Proteins co-purifying with human EWS::FLI1 expressed in Saccharomyces cerevisiae, compared with empty-plasmid control

EWS::FLI1 is the fusion oncoprotein that drives most Ewing sarcoma. It joins the low-complexity domain of EWSR1 to the DNA-binding ETS domain of FLI1. Here the human fusion was expressed for six hours in budding yeast, which lacks ETS transcription factors, Polycomb proteins and CBP/p300. It was then immunoprecipitated with an anti-EWSR1 antibody and compared with the same pull-down from yeast carrying an empty plasmid, to see which conserved cellular machinery it engages.

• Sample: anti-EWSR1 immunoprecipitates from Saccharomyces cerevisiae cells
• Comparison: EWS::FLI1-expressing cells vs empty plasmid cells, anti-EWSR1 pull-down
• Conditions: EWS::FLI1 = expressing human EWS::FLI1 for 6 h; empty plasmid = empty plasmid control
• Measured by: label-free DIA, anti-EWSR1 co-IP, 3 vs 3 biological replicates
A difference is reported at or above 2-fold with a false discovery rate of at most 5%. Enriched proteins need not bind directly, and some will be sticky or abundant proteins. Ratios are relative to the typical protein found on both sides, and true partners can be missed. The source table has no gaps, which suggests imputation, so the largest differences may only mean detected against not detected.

Of 2495 proteins tested, 43 were enriched.

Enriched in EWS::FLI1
• LAS17 — 14x, 3/3 agree
• POG1 — 10x, 3/3 agree
• APP1 — 8x, 3/3 agree
• RPO21 — 7.6x, 3/3 agree
• RPB9 — 5.2x, 3/3 agree
• MGR3 — 5.1x, 3/3 agree
• MGR1 — 4.8x, 3/3 agree
• NAF1 — 4.1x, 3/3 agree
• EDE1 — 3.9x, 3/3 agree
• VRP1 — 3.7x, 3/3 agree
• RPB7 — 3.7x, 3/3 agree
• RPB2 — 3.5x, 3/3 agree
• END3 — 3.5x, 3/3 agree
• SEC16 — 3.3x, 3/3 agree
• NPR3 — 3.2x, 3/3 agree
• JIP4 — 3.2x, 3/3 agree
• PAN1 — 3.2x, 3/3 agree
• LDB19 — 3.2x, 3/3 agree
• NPR2 — 2.9x, 3/3 agree
• BEM2 — 2.8x, 3/3 agree
• IMP2' — 2.8x, 3/3 agree
• RPB3 — 2.8x, 3/3 agree
• MTC5 — 2.7x, 3/3 agree
• FLC3 — 2.6x, 3/3 agree
• SEC13 — 2.5x, 3/3 agree
• SEA4 — 2.5x, 3/3 agree
• RNQ1 — 2.5x, 3/3 agree
• GCR2 — 2.5x, 3/3 agree
• PHO86 — 2.4x, 3/3 agree
• RTC1 — 2.3x, 3/3 agree
• RPC10 — 2.3x, 3/3 agree
• YAP1802 — 2.3x, 3/3 agree
• SPT3 — 2.2x, 3/3 agree
• SPT16 — 2.1x, 3/3 agree
• CYR1 — 2.1x, 3/3 agree
• RPB5 — 2.1x, 3/3 agree
• NGG1 — 2.1x, 3/3 agree
• POB3 — 2.1x, 3/3 agree
• SPT7 — 2.1x, 3/3 agree
• SPT20 — 2.1x, 3/3 agree
• GCN5 — 2x, 3/3 agree
• RPB11 — 2x, 3/3 agree
• ADA2 — 2x, 3/3 agree

Several RNA polymerase II subunits (RPO21, RPB2, RPB3, RPB7, RPB9) co-purify with the fusion, along with the FACT subunit SPT16 and the SAGA subunit SPT7. Less expected are members of the SEA complex (NPR2, NPR3, SEA4, MTC5) and a group of cortical actin-patch and endocytic proteins (LAS17, VRP1, PAN1, END3, EDE1). Because the control is a pull-down from cells without the fusion, enriched proteins may bind EWS::FLI1 directly or indirectly, or may simply be recovered more easily in its presence.